**pos-1 – RNA-binding protein pos-1 in Caenorhabditis elegans**

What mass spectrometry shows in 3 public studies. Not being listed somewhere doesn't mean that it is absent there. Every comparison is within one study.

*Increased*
- cisplatin (300 ug/ml, 6 h) vs untreated, in sek-1 mutants — 1-day-old adult Caenorhabditis elegans sek-1 mutant worms — 1.7-fold (n=4)

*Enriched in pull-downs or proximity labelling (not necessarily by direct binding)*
- MEG-1::GFP pull-down vs untagged N2 control — anti-GFP pull-downs from embryos of Caenorhabditis elegans — 12-fold (n=2)
- UV-crosslinked vs non-crosslinked oligo(dT) capture, wild type — oligo(dT) pull-downs from young adult wild-type Caenorhabditis elegans worms — 29-fold (n=2)
- UV-crosslinked vs non-crosslinked oligo(dT) capture, vhl-1(ok161) mutant — oligo(dT) pull-downs from young adult vhl-1(ok161) mutant Caenorhabditis elegans worms — 13-fold (n=2)